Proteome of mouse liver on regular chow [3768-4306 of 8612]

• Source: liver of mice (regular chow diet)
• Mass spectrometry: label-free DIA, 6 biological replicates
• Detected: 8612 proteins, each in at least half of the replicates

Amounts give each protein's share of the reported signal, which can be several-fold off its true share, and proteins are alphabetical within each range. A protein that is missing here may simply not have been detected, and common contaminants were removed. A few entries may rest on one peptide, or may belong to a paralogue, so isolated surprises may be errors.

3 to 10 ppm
• 0610012G03Rik
• Aars2
• Abhd10
• Abhd4
• Ablim1
• Acap2
• Actr1b
• Adnp
• Ahnak2
• Akap8
• Aldh3b1
• Alg11
• Alg9
• Alkbh3
• Als2cl
• Angptl3
• Anks1a
• Appl2
• Arfgap3
• Arfgef1
• Arhgap12
• Arhgap42
• Arhgap5
• Arhgdib
• Arhgef10l
• Arhgef18
• Arl2
• Asap1
• Asrgl1
• Atg4b
• Atp6v1d
• Atp9b
• Atxn1
• Atxn3
• Aven
• Avl9
• B4galnt1
• B4galt1
• Bag5
• Basp1
• Bcam
• Bcap29
• Bckdk
• Bcl7c
• Bhmt2
• Bicd2
• Bin2
• Bloc1s4
• Brap
• Bscl2
• Bsdc1
• Card19
• Casp9
• Cavin1
• Cbr3
• Cbx5
• Ccdc127
• Ccdc6
• Ccny
• Ccz1
• Cda
• Cdc26
• Cdc73
• Cdk2
• Cdk6
• Cds2
• Ceacam1
• Cebpb
• Cert1
• Cfdp1
• Chchd7
• Chd1
• Chil3
• Chka
• Chmp2b
• Chmp7
• Clasp2
• Clcn7
• Cmc4
• Cnn2
• Cnot3
• Cnp
• Cnpy4
• Cog2
• Cog3
• Col6a5
• Commd1
• Coq8b
• Cox17
• Cox19
• Cpb2
• Cpeb2
• Creb1
• Crp
• Csf1r
• Csrp2
• Cstf1
• Ctbs
• Ctnnbl1
• Ctr9
• Cybb
• Cybc1
• Cyp2j6
• Daam1
• Dars2
• Dbr1
• Dctn5
• Dda1
• Dennd10
• Dhrsx
• Dhx58
• Dipk2a
• Dis3
• Dnajc10
• Dnajc22
• Dnph1
• Dock1
• Dop1b
• Dpagt1
• Dpep1
• Dph5
• Dpysl3
• Dut
• Dym
• Eepd1
• Ehd2
• Eif2ak2
• Elovl5
• Elp3
• Emg1
• Engase
• Enoph1
• Ensa
• Entpd1
• Epm2a
• Epm2aip1
• Etfbkmt
• Evi5
• Exoc1
• Exoc3
• Exosc10
• Exosc9
• Ezr
• F11
• Fabp2
• Fabp7
• Fam107b
• Fam83h
• Fam91a1
• Fat1
• Fbxo21
• Fcn1
• Fhod1
• Fip1l1
• Fnbp1l
• Frg1
• Gabarapl2
• Galc
• Gatad2a
• Gatb
• Gbp2
• Gbp6
• Gbp9
• Gcc2
• Gcgr
• Gde1
• Get4
• Ghdc
• Gla
• Gls
• Gmfg
• Gng12
• Golga3
• Golga5
• Gpkow
• Gramd2b
• Grk2
• Gsk3a
• Gspt2
• Gtf2b
• Gtf2f2
• Gtf3c1
• Gucy1a1
• Gucy1b1
• Gyg1
• Habp4
• Hdac3
• Hdgfl3
• Hexim1
• Hgfac
• Hmgcr
• Hook1
• Hsbp1
• Hsd3b2
• Hsdl1
• Hspa12a
• Ifit1
• Ifrd2
• Ift25
• Igfals
• Igfbp7
• Ighg3
• Igkv5-39
• Il16
• Ilrun
• Inf2
• Ints11
• Ints3
• Irf6
• Isca1
• Itgav
• Itgb2
• Jtb
• Kct2
• Kidins220
• Klhl9
• Kpna2
• Lama5
• Lamc1
• Larp7
• Lemd3
• Lgals3
• Lnpk
• Lpin1
• Lsg1
• Lsm14a
• Luc7l
• Luc7l3
• Lyar
• Macroh2a2
• Maea
• Magix
• Map1lc3a
• Map2k6
• Map3k5
• Mapt
• Mark3
• Mcam
• Mcrip2
• Mettl13
• Mgmt
• Mindy3
• Mlst8
• Mme
• Mnat1
• Mob3b
• Mon1a
• Mprip
• Mroh1
• mt-Nd2
• Mta3
• Mtfr1
• Mtg1
• Mtif3
• Mtmr1
• Mtmr2
• Mtpap
• Mup1
• Myadm
• Myo9b
• Naa38
• Nadk
• Nat8
• Nbas
• Ncald
• Ncbp2
• Ndst1
• Necap2
• Nelfb
• Nenf
• Neu1
• Nfkbib
• Ngef
• Nip7
• Nr3c1
• Nrbp1
• Nt5dc1
• Nt5e
• Nucb2
• Nudt9
• Nufip2
• Nup107
• Nup35
• Nup37
• Nup62
• Nup85
• Nup88
• Nutf2
• Oas1a
• Ogn
• Osbpl2
• Ovca2
• Oxct1
• Oxld1
• P06344 – H-2 class II histocompatibility antigen, A-U beta chain
• Pakap
• Pald1
• Pard3
• Parp4
• Pawr
• Pdcl
• Pdcl3
• Pde3b
• Pdp2
• Pds5a
• Pelp1
• Pex2
• Pfn2
• Pgap1
• Pglyrp2
• Phactr4
• Phka1
• Phldb2
• Phykpl
• Pid1
• Pigk
• Pigu
• Pih1d1
• Pik3c2a
• Pik3ca
• Pik3r4
• Pip4k2a
• Pip4p1
• Pitpnc1
• Pkn2
• Pla2g6
• Plekha5
• Plekhf2
• Plekho2
• Plin2
• Plpp1
• Pno1
• Pnpla6
• Pofut1
• Poglut3
• Polr2g
• Postn
• Ppie
• Ppig
• Ppm1l
• Ppp1r11
• Ppp1r2
• Ppp1r21
• Ppp2r1b
• Ppp2r2d
• Ppp3r1
• Ppp6c
• Prkaa1
• Prox1
• Prpf38a
• Prxl2b
• Psme3ip1
• Ptbp2
• Pten
• Ptk2
• Ptpn9
• Ptprc
• Pttg1ip
• Pus1
• Pwp2
• Pxk
• Pygm
• Q91Z58 – Uncharacterized protein C6orf132 homolog
• Q9D937 – Uncharacterized protein C11orf98 homolog
• Rab12
• Rab22a
• Rab33b
• Rab3ip
• Rab5if
• Rabep1
• Rabgap1
• Rabgef1
• Rabl6
• Raf1
• Ralbp1
• Ramac
• Ranbp10
• Ranbp3
• Rasip1
• Rbms1
• Rcn1
• Reps1
• Rfc5
• Rgl3
• Rheb
• Rhod
• Rimoc1
• Rin3
• Rint1
• Rmnd5a
• Rnf123
• Rnf126
• Rnf2
• Rngtt
• Rpia
• Rpl39
• Rps6kb1
• Rptor
• Rras2
• Rrp9
• Rrs1
• S100a11
• Sap30bp
• Sat2
• Scyl1
• Sdr39u1
• Sdr42e1
• Sec11c
• Sec22a
• Selenoh
• Selenok
• Serinc1
• Serpina3m
• Sgk2
• Sh2b1
• Shoc2
• Sigirr
• Sik3
• Slain2
• Slc12a4
• Slc17a3
• Slc20a2
• Slc22a7
• Slc35a1
• Slc35b1
• Slc35f6
• Slc39a4
• Slc44a2
• Slc4a1ap
• Slc7a6os
• Smad2
• Smarca2
• Smarca4
• Smpd1
• Smpd4
• Snx17
• Snx18
• Sort1
• Spg11
• Sra1
• Srbd1
• Srpk1
• Ssbp1
• St3gal3
• St6gal1
• Stam2
• Stard7
• Stim2
• Stk4
• Stra6l
• Strbp
• Strn3
• Strn4
• Stx16
• Stx6
• Supt6h
• Susd2
• Synrg
• Szrd1
• Tbc1d24
• Tbc1d5
• Tbc1d8b
• Tbl3
• Tcea3
• Tdrd7
• Tdrp
• Tefm
• Tep1
• Tfip11
• Thoc2
• Thyn1
• Tlcd1
• Tle1
• Tmcc1
• Tmed1
• Tmem167a
• Tmem176b
• Tmem177
• Tmem256
• Tom1l1
• Tp53rkb
• Tppp
• Trappc13
• Trappc6b
• Trim12c
• Trim56
• Trip10
• Trip11
• Trip4
• Trmt1
• Trmt1l
• Tssc4
• Ttc39b
• Ttc7a
• Tvp23b
• Tymp
• Tyw1
• Ubac2
• Ube2e2
• Ube2o
• Ube2q1
• Ubl5
• Ubxn7
• Uevld
• Unc45a
• Uprt
• Uqcc2
• Uqcc5
• Usp33
• Vma22
• Vnn3
• Vps13d
• Vps33a
• Vps37a
• Vwf
• Wdfy3
• Wdr18
• Wdr33
• Wdr36
• Wdr43
• Wdr77
• Wdr81
• Wnk1
• Xiap
• Xpo5
• Xrn1
• Yif1b
• Yy1
• Zc3h18
• Zc3h7b
• Zcchc24
• Zdhhc5
• Zfpl1
• Zfyve19
• Zhx2
• Zhx3
• Znf638
• Znrf2
• Zswim8